== Protein content of untreated human RKO colon carcinoma cells (1 to 233 of 4206) ==

RKO is a human colon carcinoma cell line that is widely used in cancer research. Here untreated RKO cells were cultured for 48 h in parallel with drug-treated cells and analysed by label-free whole-cell proteomics.

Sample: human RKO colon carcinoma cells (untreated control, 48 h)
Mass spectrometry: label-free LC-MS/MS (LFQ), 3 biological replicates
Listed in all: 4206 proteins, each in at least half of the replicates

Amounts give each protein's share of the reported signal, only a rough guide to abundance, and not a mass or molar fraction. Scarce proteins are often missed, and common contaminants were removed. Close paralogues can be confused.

1. ACTG1 (Actin, cytoplasmic 2) — 3.1%
2. HSP90AB1 (Heat shock protein HSP 90-beta) — 2.4%
3. H2BC14 (Histone H2B type 1-M) — 1.9%
4. HSPD1 (60 kDa heat shock protein, mitochondrial) — 1.8%
5. ENO1 (Alpha-enolase) — 1.7%
6. TUBB4B (Tubulin beta-4B chain) — 1.5%
7. GAPDH (Glyceraldehyde-3-phosphate dehydrogenase) — 1.4%
8. EEF1A1/EEF1A1P5 (Elongation factor 1-alpha 1) — 1.3%
9. H2AC14/H2AC12/H2AJ/… (Histone H2A type 1-J) — 1.2%
10. HSPA8 (Heat shock cognate 71 kDa protein) — 1.1%
11. EEF2 (Elongation factor 2) — 1.1%
12. ANXA1 (Annexin A1) — 1%
13. TUBA1B (Tubulin alpha-1B chain) — 0.97%
14. H4C1 (Histone H4) — 0.83%
15. NPM1 (Nucleophosmin) — 0.8%
16. ALDOA (Fructose-bisphosphate aldolase A) — 0.79%
17. H2AX/H2AC1 (Histone H2AX) — 0.69%
18. HSPA5 (Endoplasmic reticulum chaperone BiP) — 0.67%
19. TPI1 (Triosephosphate isomerase) — 0.62%
20. LDHB (L-lactate dehydrogenase B chain) — 0.6%
21. PRDX1 (Peroxiredoxin-1) — 0.59%
22. PPIA (Peptidyl-prolyl cis-trans isomerase A) — 0.58%
23. HSPA9 (Stress-70 protein, mitochondrial) — 0.57%
24. NCL (Nucleolin) — 0.56%
25. PKM (Pyruvate kinase PKM) — 0.54%
26. HSP90AA1 (Heat shock protein HSP 90-alpha) — 0.54%
27. H3-3A/H3C1/H3-4/… (Histone H3.3) — 0.54%
28. MYH9 (Myosin-9) — 0.53%
29. LDHA (L-lactate dehydrogenase A chain) — 0.52%
30. ANXA2/ANXA2P2 (Annexin A2) — 0.51%
31. GSTP1 (Glutathione S-transferase P) — 0.49%
32. MDH2 (Malate dehydrogenase, mitochondrial) — 0.46%
33. VCP (Transitional endoplasmic reticulum ATPase) — 0.45%
34. H1-4 (Histone H1.4) — 0.43%
35. HSPA1B/HSPA1A (Heat shock 70 kDa protein 1B) — 0.43%
36. TXN (Thioredoxin) — 0.42%
37. YWHAZ (14-3-3 protein zeta/delta) — 0.41%
38. PGK1 (Phosphoglycerate kinase 1) — 0.4%
39. TUBB (Tubulin beta chain) — 0.39%
40. CFL1 (Cofilin-1) — 0.37%
41. CCT2 (T-complex protein 1 subunit beta) — 0.37%
42. HSPE1 (10 kDa heat shock protein, mitochondrial) — 0.36%
43. GPI (Glucose-6-phosphate isomerase) — 0.33%
44. EIF4A1 (Eukaryotic initiation factor 4A-I) — 0.33%
45. PRDX2 (Peroxiredoxin-2) — 0.33%
46. FASN (Fatty acid synthase) — 0.33%
47. NME2 (Nucleoside diphosphate kinase B) — 0.33%
48. EFTUD2 (116 kDa U5 small nuclear ribonucleoprotein component) — 0.32%
49. HNRNPA2B1 (Heterogeneous nuclear ribonucleoproteins A2/B1) — 0.32%
50. HNRNPK (Heterogeneous nuclear ribonucleoprotein K) — 0.32%
51. STIP1 (Stress-induced-phosphoprotein 1) — 0.29%
52. PFN1 (Profilin-1) — 0.29%
53. RPSA (Small ribosomal subunit protein uS2) — 0.28%
54. ATP5F1B (ATP synthase F(1) complex subunit beta, mitochondrial) — 0.28%
55. EIF5A/EIF5AL1 (Eukaryotic translation initiation factor 5A-1) — 0.27%
56. YWHAE (14-3-3 protein epsilon) — 0.26%
57. SERPINH1 (Serpin H1) — 0.26%
58. PDIA3 (Protein disulfide-isomerase A3) — 0.25%
59. CCT8 (T-complex protein 1 subunit theta) — 0.25%
60. HNRNPA1/HNRNPA1L2 (Heterogeneous nuclear ribonucleoprotein A1) — 0.24%
61. CCT3 (T-complex protein 1 subunit gamma) — 0.24%
62. AHNAK (Neuroblast differentiation-associated protein AHNAK) — 0.24%
63. RPLP2 (Large ribosomal subunit protein P2) — 0.23%
64. HNRNPU (Heterogeneous nuclear ribonucleoprotein U) — 0.23%
65. LRPPRC (Leucine-rich PPR motif-containing protein, mitochondrial) — 0.23%
66. HNRNPM (Heterogeneous nuclear ribonucleoprotein M) — 0.22%
67. PRDX6 (Peroxiredoxin-6) — 0.22%
68. CCT5 (T-complex protein 1 subunit epsilon) — 0.22%
69. ATP5F1A (ATP synthase F(1) complex subunit alpha, mitochondrial) — 0.21%
70. XRCC6 (X-ray repair cross-complementing protein 6) — 0.21%
71. PGAM1 (Phosphoglycerate mutase 1) — 0.21%
72. GDI2 (Rab GDP dissociation inhibitor beta) — 0.2%
73. ANXA5 (Annexin A5) — 0.2%
74. KPNB1 (Importin subunit beta-1) — 0.2%
75. SET (Protein SET) — 0.19%
76. HNRNPC (Heterogeneous nuclear ribonucleoproteins C1/C2) — 0.19%
77. RPS3A (Small ribosomal subunit protein eS1) — 0.19%
78. RPL4 (Large ribosomal subunit protein uL4) — 0.19%
79. UBA1 (Ubiquitin-like modifier-activating enzyme 1) — 0.19%
80. DYNC1H1 (Cytoplasmic dynein 1 heavy chain 1) — 0.19%
81. CLTC (Clathrin heavy chain 1) — 0.19%
82. HSPB1 (Heat shock protein beta-1) — 0.19%
83. SOD1 (Superoxide dismutase [Cu-Zn]) — 0.19%
84. RPLP1 (Large ribosomal subunit protein P1) — 0.19%
85. FLNA (Filamin-A) — 0.18%
86. CSE1L (Exportin-2) — 0.18%
87. YWHAQ (14-3-3 protein theta) — 0.18%
88. TPM3 (Tropomyosin alpha-3 chain) — 0.18%
89. TLN1 (Talin-1) — 0.18%
90. PHB1 (Prohibitin 1) — 0.17%
91. ILF3 (Interleukin enhancer-binding factor 3) — 0.17%
92. PSMD11 (26S proteasome non-ATPase regulatory subunit 11) — 0.17%
93. CCT4 (T-complex protein 1 subunit delta) — 0.17%
94. PDIA6 (Protein disulfide-isomerase A6) — 0.17%
95. RPL17 (Large ribosomal subunit protein uL22) — 0.17%
96. RPLP0 (Large ribosomal subunit protein uL10) — 0.17%
97. SHMT2 (Serine hydroxymethyltransferase, mitochondrial) — 0.17%
98. XRCC5 (X-ray repair cross-complementing protein 5) — 0.17%
99. TUBB8 (Tubulin beta-8 chain) — 0.17%
100. TCP1 (T-complex protein 1 subunit alpha) — 0.17%
101. TUFM (Elongation factor Tu, mitochondrial) — 0.16%
102. RPS13 (Small ribosomal subunit protein uS15) — 0.16%
103. RPS18 (Small ribosomal subunit protein uS13) — 0.16%
104. TRIM28 (Transcription intermediary factor 1-beta) — 0.16%
105. DDX5 (Probable ATP-dependent RNA helicase DDX5) — 0.16%
106. PTBP1 (Polypyrimidine tract-binding protein 1) — 0.16%
107. PPP2R1A (Serine/threonine-protein phosphatase 2A 65 kDa regulatory subunit A alpha isoform) — 0.16%
108. CALR (Calreticulin) — 0.16%
109. EEF1B2 (Elongation factor 1-beta) — 0.16%
110. ATIC (Bifunctional purine biosynthesis protein ATIC) — 0.16%
111. TKT (Transketolase) — 0.16%
112. EEF1D (Elongation factor 1-delta) — 0.16%
113. EPRS1 (Bifunctional glutamate/proline--tRNA ligase) — 0.16%
114. CCT6A (T-complex protein 1 subunit zeta) — 0.16%
115. PABPC1/PABPC3 (Polyadenylate-binding protein 1) — 0.15%
116. HSPA4 (Heat shock 70 kDa protein 4) — 0.15%
117. CACYBP (Calcyclin-binding protein) — 0.15%
118. HSP90B1 (Endoplasmin) — 0.15%
119. LMNA (Prelamin-A/C) — 0.14%
120. LRRC59 (Leucine-rich repeat-containing protein 59) — 0.14%
121. HYOU1 (Hypoxia up-regulated protein 1) — 0.14%
122. PCBP1 (Poly(rC)-binding protein 1) — 0.14%
123. HMGB1/HMGB1P1 (High mobility group protein B1) — 0.14%
124. SPTAN1 (Spectrin alpha chain, non-erythrocytic 1) — 0.14%
125. RPL12 (Large ribosomal subunit protein uL11) — 0.14%
126. EZR (Ezrin) — 0.14%
127. RPS7 (Small ribosomal subunit protein eS7) — 0.13%
128. ACTN4 (Alpha-actinin-4) — 0.13%
129. CCT7 (T-complex protein 1 subunit eta) — 0.13%
130. HINT1 (Adenosine 5'-monophosphoramidase HINT1) — 0.13%
131. PARK7 (Parkinson disease protein 7) — 0.13%
132. CLIC1 (Chloride intracellular channel protein 1) — 0.13%
133. ACLY (ATP-citrate synthase) — 0.13%
134. YWHAG (14-3-3 protein gamma) — 0.13%
135. MIF (Macrophage migration inhibitory factor) — 0.13%
136. MTHFD1 (C-1-tetrahydrofolate synthase, cytoplasmic) — 0.13%
137. YBX1 (Y-box-binding protein 1) — 0.12%
138. RPS5 (Small ribosomal subunit protein uS7) — 0.12%
139. TPM4 (Tropomyosin alpha-4 chain) — 0.12%
140. PEBP1 (Phosphatidylethanolamine-binding protein 1) — 0.12%
141. RPS4X (Small ribosomal subunit protein eS4, X isoform) — 0.12%
142. RPL10A (Large ribosomal subunit protein uL1) — 0.12%
143. PAICS (Bifunctional phosphoribosylaminoimidazole carboxylase/phosphoribosylaminoimidazole succinocarboxamide synthetase) — 0.12%
144. DDX21 (Nucleolar RNA helicase 2) — 0.12%
145. RPL3 (Large ribosomal subunit protein uL3) — 0.12%
146. EIF3A (Eukaryotic translation initiation factor 3 subunit A) — 0.12%
147. EEF1G (Elongation factor 1-gamma) — 0.12%
148. PRKDC (DNA-dependent protein kinase catalytic subunit) — 0.12%
149. MATR3 (Matrin-3) — 0.12%
150. SFPQ (Splicing factor, proline- and glutamine-rich) — 0.12%
151. C1QBP (Complement component 1 Q subcomponent-binding protein, mitochondrial) — 0.12%
152. HNRNPA3 (Heterogeneous nuclear ribonucleoprotein A3) — 0.11%
153. RPS12 (Small ribosomal subunit protein eS12) — 0.11%
154. PSMD2 (26S proteasome non-ATPase regulatory subunit 2) — 0.11%
155. GOT2 (Aspartate aminotransferase, mitochondrial) — 0.11%
156. PPIB (Peptidyl-prolyl cis-trans isomerase B) — 0.11%
157. HNRNPR (Heterogeneous nuclear ribonucleoprotein R) — 0.11%
158. RPL5 (Large ribosomal subunit protein uL18) — 0.11%
159. RPL6 (Large ribosomal subunit protein eL6) — 0.11%
160. PDIA4 (Protein disulfide-isomerase A4) — 0.11%
161. PHGDH (D-3-phosphoglycerate dehydrogenase) — 0.11%
162. RPL8 (Large ribosomal subunit protein uL2) — 0.11%
163. SSB (Lupus La protein) — 0.11%
164. RPS3 (Small ribosomal subunit protein uS3) — 0.11%
165. PPA1 (Inorganic pyrophosphatase) — 0.11%
166. RPS19 (Small ribosomal subunit protein eS19) — 0.11%
167. DHX9 (ATP-dependent RNA helicase A) — 0.11%
168. BTF3 (Transcription factor BTF3) — 0.11%
169. RPL23 (Large ribosomal subunit protein uL14) — 0.11%
170. HNRNPL (Heterogeneous nuclear ribonucleoprotein L) — 0.11%
171. DDX3X/DDX3Y (ATP-dependent RNA helicase DDX3X) — 0.11%
172. RPL10 (Large ribosomal subunit protein uL16) — 0.11%
173. NAP1L1 (Nucleosome assembly protein 1-like 1) — 0.11%
174. SYNCRIP (Heterogeneous nuclear ribonucleoprotein Q) — 0.11%
175. HADHA (Trifunctional enzyme subunit alpha, mitochondrial) — 0.1%
176. FKBP4 (Peptidyl-prolyl cis-trans isomerase FKBP4) — 0.1%
177. YWHAB (14-3-3 protein beta/alpha) — 0.1%
178. ATP1A1 (Sodium/potassium-transporting ATPase subunit alpha-1) — 0.1%
179. HNRNPD (Heterogeneous nuclear ribonucleoprotein D0) — 0.1%
180. IMPDH2 (Inosine-5'-monophosphate dehydrogenase 2) — 0.1%
181. PGD (6-phosphogluconate dehydrogenase, decarboxylating) — 0.1%
182. PHB2 (Prohibitin-2) — 0.1%
183. PLEC (Plectin) — 0.1%
184. RPL7A (Large ribosomal subunit protein eL8) — 0.1%
185. ACAT1 (Acetyl-CoA acetyltransferase, mitochondrial) — 0.1%
186. CAND1 (Cullin-associated NEDD8-dissociated protein 1) — 0.1%
187. RAN (GTP-binding nuclear protein Ran) — 0.1%
188. HSP90AB2P (Putative heat shock protein HSP 90-beta 2) — 0.1%
189. LMNB1 (Lamin-B1) — 0.1%
190. HNRNPH1 (Heterogeneous nuclear ribonucleoprotein H) — 0.1%
191. RPS17 (Small ribosomal subunit protein eS17) — 0.1%
192. DDX1 (ATP-dependent RNA helicase DDX1) — 0.099%
193. DNAJA1 (DnaJ homolog subfamily A member 1) — 0.099%
194. RPS27A (Ubiquitin-ribosomal protein eS31 fusion protein) — 0.099%
195. GART (Trifunctional purine biosynthetic protein adenosine-3) — 0.098%
196. PCNA (Proliferating cell nuclear antigen) — 0.098%
197. APEX1 (DNA repair nuclease/redox regulator APEX1) — 0.094%
198. ACTN1 (Alpha-actinin-1) — 0.093%
199. KHSRP (Far upstream element-binding protein 2) — 0.093%
200. RPS14 (Small ribosomal subunit protein uS11) — 0.093%
201. IMMT (MICOS complex subunit MIC60) — 0.092%
202. MCM4 (DNA replication licensing factor MCM4) — 0.092%
203. RPS2 (Small ribosomal subunit protein uS5) — 0.091%
204. CAP1 (Adenylyl cyclase-associated protein 1) — 0.09%
205. SPTBN1 (Spectrin beta chain, non-erythrocytic 1) — 0.09%
206. CANX (Calnexin) — 0.09%
207. PSMC1 (26S proteasome regulatory subunit 4) — 0.09%
208. PRDX3 (Thioredoxin-dependent peroxide reductase, mitochondrial) — 0.089%
209. RPS6 (Small ribosomal subunit protein eS6) — 0.088%
210. NONO (Non-POU domain-containing octamer-binding protein) — 0.087%
211. AK1 (Adenylate kinase isoenzyme 1) — 0.087%
212. RACK1 (Small ribosomal subunit protein RACK1) — 0.087%
213. TAGLN2 (Transgelin-2) — 0.087%
214. RPS10 (Small ribosomal subunit protein eS10) — 0.087%
215. SNRPD2 (Small nuclear ribonucleoprotein Sm D2) — 0.086%
216. PSMC4 (26S proteasome regulatory subunit 6B) — 0.086%
217. RPL7 (Large ribosomal subunit protein uL30) — 0.086%
218. PFAS (Phosphoribosylformylglycinamidine synthase) — 0.085%
219. VDAC1 (Non-selective voltage-gated ion channel VDAC1) — 0.083%
220. SNRNP200 (U5 small nuclear ribonucleoprotein 200 kDa helicase) — 0.083%
221. HNRNPF (Heterogeneous nuclear ribonucleoprotein F) — 0.083%
222. ANP32A (Acidic leucine-rich nuclear phosphoprotein 32 family member A) — 0.082%
223. DPYSL5 (Dihydropyrimidinase-related protein 5) — 0.082%
224. AHCY (Adenosylhomocysteinase) — 0.082%
225. RCC1 (Regulator of chromosome condensation) — 0.081%
226. GCN1 (Stalled ribosome sensor GCN1) — 0.081%
227. SFN (14-3-3 protein sigma) — 0.08%
228. ECHS1 (Enoyl-CoA hydratase, mitochondrial) — 0.08%
229. SLC25A5 (ADP/ATP translocase 2) — 0.079%
230. RPS28 (Small ribosomal subunit protein eS28) — 0.079%
231. PARP1 (Poly [ADP-ribose] polymerase 1) — 0.079%
232. P4HB (Protein disulfide-isomerase) — 0.079%
233. TALDO1 (Transaldolase) — 0.078%

Cytoskeletal actin and tubulin, chaperones (HSP90, HSP70 family, HSPD1), glycolytic enzymes (ENO1, GAPDH, ALDOA, PKM, LDHA/B) and histones sit among the most abundant proteins. Thioredoxin and peroxiredoxins 1 and 2 are also prominent.